# Fam222b (Protein FAM222B) in Mus musculus

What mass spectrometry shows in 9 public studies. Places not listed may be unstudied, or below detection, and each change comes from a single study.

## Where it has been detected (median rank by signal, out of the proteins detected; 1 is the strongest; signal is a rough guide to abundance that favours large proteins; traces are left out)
• NIH-3T3 cells [no. 2700 of 5700 (1 study)]
• embryonic stem cells [no. 3100 of 5400 (2 studies, 2400 to 3700)]
• primary neurons [no. 5100 of 9200 (1 study)]

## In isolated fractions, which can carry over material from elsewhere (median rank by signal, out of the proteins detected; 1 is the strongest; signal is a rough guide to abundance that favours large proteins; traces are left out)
• RAW264.7 cells, phagosomes [no. 410 of 2800 (1 study)]

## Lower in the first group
• Myc knockout vs control [splenic follicular B cells from mice, sorted and activated in culture with anti-IgM and IL-4 for 24 h]: 3.8× (n=3)
• Compound 27 Elovl1 inhibitor (7 days) vs vehicle [membrane fraction of bone marrow cells from INR leukemic mice co-cultured with bone marrow endothelial cells]: 2× (n=3)
• NMDA-induced chemical LTD vs untreated [primary cortical neurons cultured from E16.5 C57BL/6 mouse embryos]: 1.5× (n=4)
• 24 h 2D culture of primary hepatocytes vs whole liver [primary hepatocytes isolated from liver of adult male C57BL/6NTac mice and 2D-cultured vs liver of adult male C57BL/6NTac mice]: quantified only in Liver (n=8)